**Candida albicans 2-oxoglutarate dehydrogenase, mitochondrial (KGD1) [A0A1D8PJ26]**

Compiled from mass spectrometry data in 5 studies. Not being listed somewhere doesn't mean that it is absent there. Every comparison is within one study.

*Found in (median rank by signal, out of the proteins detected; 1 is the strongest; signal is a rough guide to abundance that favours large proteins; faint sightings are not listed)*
- cultured cells — no. 270 of 3600 (3 studies, 190 to 290)
- bone marrow-derived macrophages (Mus musculus with Candida albicans) — no. 570 of 9300 (1 study)

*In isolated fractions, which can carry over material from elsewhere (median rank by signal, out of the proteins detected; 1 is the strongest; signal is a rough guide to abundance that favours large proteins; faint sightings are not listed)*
- cultured cells, mitochondria — no. 14 of 2000 (1 study)

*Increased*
- Spider medium vs YNB minimal medium — Candida albicans SC5314 cells — 1.8× (n=4)